Sus scrofa VGF VGF nerve growth factor inducible

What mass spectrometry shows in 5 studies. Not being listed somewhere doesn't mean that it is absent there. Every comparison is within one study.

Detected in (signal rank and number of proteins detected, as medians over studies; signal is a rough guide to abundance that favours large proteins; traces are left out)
  cerebrospinal fluid — no. 57 of 740 (1 study)
  anterior pituitary cells — no. 1000 of 6400 (1 study)
  IPEC-J2 cells (Sus scrofa with Salmonella enterica) — no. 660 of 2100 (1 study)
  cerebral cortex — no. 1200 of 4600 (1 study)
  caudate nucleus — no. 1400 of 5100 (1 study)
  pancreas — no. 3700 of 6000 (1 study)
  pancreatic ductal organoids — no. 5600 of 8300 (1 study)